## LPC 18:2_0:0

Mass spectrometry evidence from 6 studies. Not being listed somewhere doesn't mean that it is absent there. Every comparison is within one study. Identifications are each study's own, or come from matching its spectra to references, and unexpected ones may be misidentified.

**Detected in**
* blood plasma (Homo sapiens)  3 studies
* head (Drosophila melanogaster)  1 study
* blood serum (Homo sapiens)  1 study
* U2OS cells (Homo sapiens)  1 study
* blood plasma (Mus musculus)  1 study

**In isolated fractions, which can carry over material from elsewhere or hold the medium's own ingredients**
* platelets, platelet releasate (Homo sapiens)  1 study